**Drosophila melanogaster Tom40 Mitochondrial import receptor subunit TOM40 homolog 1**

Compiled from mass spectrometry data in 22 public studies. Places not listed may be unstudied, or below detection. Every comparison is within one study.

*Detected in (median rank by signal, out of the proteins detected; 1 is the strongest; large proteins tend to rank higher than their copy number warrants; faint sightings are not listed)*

  flight muscle | no. 330 of 2200 (1 study)
  larva | no. 620 of 5100 (2 studies, 310 to 940)
  head | no. 790 of 4600 (4 studies, 520 to 980)
  testis | no. 1000 of 5700 (1 study)
  embryo | no. 590 of 1600 (1 study)
  trachea | no. 440 of 700 (1 study)
  prepupa | no. 1600 of 6900 (1 study)
  whole body | no. 1200 of 3100 (3 studies, 660 to 1400)
  midgut | no. 1100 of 1900 (2 studies, 740 to 1400)
  male accessory gland | no. 970 of 1500 (1 study)
  S2R+ cells | no. 2200 of 4200 (1 study)

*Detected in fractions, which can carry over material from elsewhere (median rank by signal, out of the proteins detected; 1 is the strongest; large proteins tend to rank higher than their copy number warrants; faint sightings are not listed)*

  L2-4 cells, final pellet | no. 250 of 3300 (1 study)
  L2-4 cells, membranes | no. 310 of 3900 (1 study)
  Kc167 cells, nucleus | no. 320 of 3600 (1 study)
  L2-4 cells, soluble nuclear extract | no. 600 of 3800 (1 study)
  L2-4 cells, chromatin | no. 680 of 3400 (1 study)
  embryo, nucleus | no. 710 of 3600 (1 study)
  S2 cells, lipid droplets | no. 1100 of 4100 (1 study)

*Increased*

  dissected guts of adult male Drosophila melanogaster; P. entomophila infection (6 h) vs uninfected: 1.5-fold (n=5)
  dissected guts of adult male Drosophila melanogaster; P. entomophila infection (16 h) vs uninfected: 1.7-fold (n=5)
  dissected guts of adult female Drosophila melanogaster; P. entomophila infection (16 h) vs uninfected: 1.7-fold (n=5)

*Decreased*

  indirect flight muscles of adult Drosophila melanogaster; salm knockdown vs wild type: 1.9-fold (n=2)
  Drosophila S2R+ cells; Fl(2)d knockdown vs lacZ control knockdown: 1.6-fold (n=4)

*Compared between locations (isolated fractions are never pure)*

  Drosophila melanogaster; jump muscle vs flight muscle: 6-fold lower (n=2)